Drosophila melanogaster Zip99C, Zinc transporter ZIP13 homolog

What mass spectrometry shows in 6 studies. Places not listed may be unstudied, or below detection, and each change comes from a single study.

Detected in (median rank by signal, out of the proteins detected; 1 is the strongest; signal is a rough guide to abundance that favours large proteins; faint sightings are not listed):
• midgut  #790 of 1900 (2 studies, 740 to 850)
• S2R+ cells  #1800 of 4200 (1 study)

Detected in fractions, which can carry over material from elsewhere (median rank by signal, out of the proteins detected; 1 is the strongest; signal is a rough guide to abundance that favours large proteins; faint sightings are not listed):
• L2-4 cells, membranes  #1000 of 3900 (1 study)

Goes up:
• Lsp2 knockdown vs control [Drosophila melanogaster prepupae]: 1.8× (n=6)

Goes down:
• P. entomophila infection (16 h) vs uninfected [dissected guts of adult male Drosophila melanogaster]: 1.7× (n=5)